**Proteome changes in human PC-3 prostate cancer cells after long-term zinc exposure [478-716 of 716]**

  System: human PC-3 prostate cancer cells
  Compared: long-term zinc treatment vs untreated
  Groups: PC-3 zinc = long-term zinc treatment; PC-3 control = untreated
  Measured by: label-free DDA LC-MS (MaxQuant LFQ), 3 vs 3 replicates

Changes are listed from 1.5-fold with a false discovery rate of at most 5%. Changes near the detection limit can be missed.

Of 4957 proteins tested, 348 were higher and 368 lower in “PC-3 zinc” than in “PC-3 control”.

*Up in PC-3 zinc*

| symbol | factor | consistent replicates |
| --- | --- | --- |
| DCUN1D5 | 1.7-fold | 3/3 |
| FAHD2A/FAHD2B | 1.7-fold | 3/3 |
| TPM4 | 1.7-fold | 3/3 |
| ATP2C1 | 1.7-fold | 3/3 |
| ZC3HAV1 | 1.7-fold | 3/3 |
| ATP5MJ | 1.7-fold | 3/3 |
| METTL26 | 1.7-fold | 3/3 |
| MARCKS | 1.7-fold | 3/3 |
| EIF2AK2 | 1.7-fold | 3/3 |
| FOXK1 | 1.7-fold | 3/3 |
| CBX5 | 1.7-fold | 3/3 |
| MRTFB | 1.7-fold | 3/3 |
| ACSL1 | 1.7-fold | 3/3 |
| REPS1 | 1.7-fold | 3/3 |
| NDUFC2/NDUFC2-KCTD14 | 1.7-fold | 3/3 |
| EML2 | 1.7-fold | 3/3 |
| SELENOI | 1.7-fold | 3/3 |
| NOLC1 | 1.7-fold | 3/3 |
| PGM2 | 1.7-fold | 3/3 |
| PTBP3 | 1.7-fold | 3/3 |
| LUC7L2 | 1.7-fold | 3/3 |
| CBX3 | 1.7-fold | 3/3 |
| UBE2V1 | 1.7-fold | 3/3 |
| SLC3A2 | 1.7-fold | 3/3 |
| UQCRB | 1.7-fold | 3/3 |
| TGM2 | 1.7-fold | 3/3 |
| BID | 1.7-fold | 3/3 |
| CSTB | 1.7-fold | 3/3 |
| ERP44 | 1.7-fold | 3/3 |
| SLC30A7 | 1.7-fold | 3/3 |
| OPTN | 1.7-fold | 3/3 |
| DYNLT1 | 1.7-fold | 3/3 |
| OXCT1 | 1.7-fold | 3/3 |
| DBT | 1.6-fold | 3/3 |
| TXNDC17 | 1.6-fold | 3/3 |
| ERAP2 | 1.6-fold | 3/3 |
| MAN2B1 | 1.6-fold | 3/3 |
| LIN7A | 1.6-fold | 3/3 |
| ENDOD1 | 1.6-fold | 3/3 |
| NFKB2 | 1.6-fold | 3/3 |
| TSPAN15 | 1.6-fold | 3/3 |
| RCN1 | 1.6-fold | 3/3 |
| TES | 1.6-fold | 3/3 |
| NT5C3A | 1.6-fold | 3/3 |
| TNKS1BP1 | 1.6-fold | 3/3 |
| NRAS | 1.6-fold | 3/3 |
| HLA-H | 1.6-fold | 3/3 |
| GFPT1 | 1.6-fold | 3/3 |
| RALB | 1.6-fold | 3/3 |
| NDUFA9 | 1.6-fold | 3/3 |
| PAFAH1B1 | 1.6-fold | 3/3 |
| GRB10 | 1.6-fold | 3/3 |
| GNPNAT1 | 1.6-fold | 3/3 |
| ECI1 | 1.6-fold | 3/3 |
| PPA1 | 1.6-fold | 3/3 |
| ESYT2 | 1.6-fold | 3/3 |
| LETMD1 | 1.6-fold | 3/3 |
| TRA2A | 1.6-fold | 3/3 |
| NDUFS1 | 1.6-fold | 3/3 |
| PNO1 | 1.6-fold | 3/3 |
| TMEM33 | 1.6-fold | 3/3 |
| YWHAE | 1.6-fold | 3/3 |
| UCK2 | 1.6-fold | 3/3 |
| ARF6 | 1.6-fold | 3/3 |
| GNL3L | 1.6-fold | 3/3 |
| PGM1 | 1.6-fold | 3/3 |
| GPR89B/GPR89A | 1.6-fold | 3/3 |
| ERGIC3 | 1.6-fold | 3/3 |
| PGRMC2 | 1.6-fold | 3/3 |
| HOOK2 | 1.6-fold | 3/3 |
| DHPS | 1.6-fold | 3/3 |
| HIBADH | 1.6-fold | 3/3 |
| DDX51 | 1.6-fold | 3/3 |
| SLC25A13 | 1.6-fold | 3/3 |
| F11R | 1.6-fold | 3/3 |
| UBAP2 | 1.6-fold | 3/3 |
| CD2AP | 1.6-fold | 3/3 |
| TMED4 | 1.6-fold | 3/3 |
| UQCRQ | 1.6-fold | 3/3 |
| DHCR7 | 1.6-fold | 3/3 |
| STAMBP | 1.6-fold | 3/3 |
| YWHAG | 1.6-fold | 3/3 |
| IER3IP1 | 1.5-fold | 3/3 |
| NTPCR | 1.5-fold | 3/3 |
| GFUS | 1.5-fold | 3/3 |
| CROCC | 1.5-fold | 3/3 |
| ADAM10 | 1.5-fold | 3/3 |
| ACSS2 | 1.5-fold | 3/3 |
| FUBP1 | 1.5-fold | 3/3 |
| DNAJC9 | 1.5-fold | 3/3 |
| TMTC3 | 1.5-fold | 3/3 |
| GARS1 | 1.5-fold | 3/3 |
| TJP2 | 1.5-fold | 3/3 |
| NDUFB8 | 1.5-fold | 3/3 |
| LTA4H | 1.5-fold | 3/3 |
| REXO2 | 1.5-fold | 3/3 |
| MRRF | 1.5-fold | 3/3 |
| NEMF | 1.5-fold | 3/3 |
| UMPS | 1.5-fold | 3/3 |
| TYSND1 | 1.5-fold | 3/3 |
| TM9SF4 | 1.5-fold | 3/3 |
| MIA3 | 1.5-fold | 3/3 |
| PMM2 | 1.5-fold | 3/3 |
| BCLAF1 | 1.5-fold | 3/3 |
| CSNK1A1 | 1.5-fold | 3/3 |
| MCM4 | 1.5-fold | 3/3 |
| TFB2M | 1.5-fold | 3/3 |
| EML4 | 1.5-fold | 3/3 |
| CLPP | 1.5-fold | 3/3 |
| PIGT | 1.5-fold | 3/3 |
| NDUFA10 | 1.5-fold | 3/3 |

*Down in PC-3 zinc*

| gene name | factor | consistent replicates |
| --- | --- | --- |
| PTMA | 1.8-fold | 3/3 |
| FAM210B | 1.8-fold | 3/3 |
| EHD4 | 1.8-fold | 3/3 |
| ACOX1 | 1.8-fold | 3/3 |
| EIF2D | 1.8-fold | 3/3 |
| UBA1 | 1.8-fold | 3/3 |
| SSRP1 | 1.8-fold | 3/3 |
| NSF | 1.8-fold | 3/3 |
| IMPA1 | 1.8-fold | 3/3 |
| DNTTIP1 | 1.8-fold | 3/3 |
| PDXP | 1.8-fold | 3/3 |
| METTL13 | 1.8-fold | 3/3 |
| CDKN2C | 1.8-fold | 3/3 |
| RABGGTA | 1.8-fold | 3/3 |
| OGFOD3 | 1.8-fold | 3/3 |
| DHRS1 | 1.8-fold | 3/3 |
| ATM | 1.8-fold | 3/3 |
| PRKCA | 1.8-fold | 3/3 |
| RMDN3 | 1.8-fold | 3/3 |
| NME2 | 1.8-fold | 3/3 |
| SUPT16H | 1.7-fold | 3/3 |
| LPAR1 | 1.7-fold | 3/3 |
| GAA | 1.7-fold | 3/3 |
| DDX24 | 1.7-fold | 3/3 |
| HPCAL1 | 1.7-fold | 3/3 |
| UBE2Z | 1.7-fold | 3/3 |
| VPS18 | 1.7-fold | 3/3 |
| TP53BP1 | 1.7-fold | 3/3 |
| CORO7 | 1.7-fold | 3/3 |
| UROD | 1.7-fold | 3/3 |
| SRP68 | 1.7-fold | 3/3 |
| WDR77 | 1.7-fold | 3/3 |
| PICALM | 1.7-fold | 3/3 |
| RRAS | 1.7-fold | 3/3 |
| ARMC9 | 1.7-fold | 3/3 |
| IPO5 | 1.7-fold | 3/3 |
| EIF2B2 | 1.7-fold | 3/3 |
| EPM2AIP1 | 1.7-fold | 3/3 |
| GPHN | 1.7-fold | 3/3 |
| UBQLN2 | 1.7-fold | 3/3 |
| TGFB1I1 | 1.7-fold | 3/3 |
| OTUD6B | 1.7-fold | 3/3 |
| CLIP2 | 1.7-fold | 3/3 |
| CYB5R3 | 1.7-fold | 3/3 |
| CFL2 | 1.7-fold | 3/3 |
| MANF | 1.7-fold | 3/3 |
| MACF1 | 1.7-fold | 3/3 |
| EIF2B4 | 1.7-fold | 3/3 |
| ALDH7A1 | 1.7-fold | 3/3 |
| ANXA2/ANXA2P2 | 1.7-fold | 3/3 |
| FIBP | 1.7-fold | 3/3 |
| TACO1 | 1.7-fold | 3/3 |
| THUMPD3 | 1.7-fold | 3/3 |
| PLOD1 | 1.7-fold | 3/3 |
| MORF4L1 | 1.7-fold | 3/3 |
| RMDN1 | 1.7-fold | 3/3 |
| ACSF2 | 1.6-fold | 3/3 |
| VAMP3 | 1.6-fold | 3/3 |
| LRRC57 | 1.6-fold | 3/3 |
| HMGN3 | 1.6-fold | 3/3 |
| GTF2H2C/GTF2H2 | 1.6-fold | 3/3 |
| ENPP4 | 1.6-fold | 3/3 |
| FXR1 | 1.6-fold | 3/3 |
| ECE1 | 1.6-fold | 3/3 |
| EHHADH | 1.6-fold | 3/3 |
| CLIC4 | 1.6-fold | 3/3 |
| RDH14 | 1.6-fold | 3/3 |
| VAMP7 | 1.6-fold | 3/3 |
| AKAP12 | 1.6-fold | 3/3 |
| RTF1 | 1.6-fold | 3/3 |
| SDHC | 1.6-fold | 3/3 |
| PNPLA6 | 1.6-fold | 3/3 |
| NUDC | 1.6-fold | 3/3 |
| INPPL1 | 1.6-fold | 3/3 |
| PDIA3 | 1.6-fold | 3/3 |
| PRMT5 | 1.6-fold | 3/3 |
| ITGB1 | 1.6-fold | 3/3 |
| CCDC43 | 1.6-fold | 3/3 |
| ST13/ST13P5/ST13P4 | 1.6-fold | 3/3 |
| DHRS4 | 1.6-fold | 3/3 |
| SNX5 | 1.6-fold | 3/3 |
| CYRIB | 1.6-fold | 3/3 |
| BAX | 1.6-fold | 3/3 |
| NEU1 | 1.6-fold | 3/3 |
| VPS16 | 1.6-fold | 3/3 |
| GDI1 | 1.6-fold | 3/3 |
| PFKFB2 | 1.6-fold | 3/3 |
| DTD1 | 1.6-fold | 3/3 |
| COMMD3-BMI1 | 1.6-fold | 3/3 |
| MKRN2 | 1.6-fold | 3/3 |
| FASN | 1.6-fold | 3/3 |
| HSD17B10 | 1.6-fold | 3/3 |
| CMBL | 1.6-fold | 3/3 |
| RPS6KA1 | 1.6-fold | 3/3 |
| IVD | 1.6-fold | 3/3 |
| MTAP | 1.6-fold | 3/3 |
| PLIN3 | 1.6-fold | 3/3 |
| CAPNS1 | 1.6-fold | 3/3 |
| VPS33A | 1.6-fold | 3/3 |
| CDS2 | 1.6-fold | 3/3 |
| KATNB1 | 1.6-fold | 3/3 |
| MSN | 1.6-fold | 3/3 |
| GLUD1 | 1.6-fold | 3/3 |
| GOT2 | 1.5-fold | 3/3 |
| USP9X | 1.5-fold | 3/3 |
| NME1 | 1.5-fold | 3/3 |
| GIT1 | 1.5-fold | 3/3 |
| CAP1 | 1.5-fold | 3/3 |
| SRP72 | 1.5-fold | 3/3 |
| EIF2B3 | 1.5-fold | 3/3 |
| NMT1 | 1.5-fold | 3/3 |
| HSDL1 | 1.5-fold | 3/3 |
| PEPD | 1.5-fold | 3/3 |
| YIPF2 | 1.5-fold | 3/3 |
| ITPA | 1.5-fold | 3/3 |
| CHMP5 | 1.5-fold | 3/3 |
| SLC35F2 | 1.5-fold | 3/3 |
| GNA13 | 1.5-fold | 3/3 |
| PKM | 1.5-fold | 3/3 |
| TP53RK | 1.5-fold | 3/3 |
| GNAI2 | 1.5-fold | 3/3 |
| ENO1 | 1.5-fold | 3/3 |
| APEX1 | 1.5-fold | 3/3 |
| PNPO | 1.5-fold | 3/3 |
| FN3KRP | 1.5-fold | 3/3 |
| DHX36 | 1.5-fold | 3/3 |
| GPKOW | 1.5-fold | 3/3 |
| HPRT1 | 1.5-fold | 3/3 |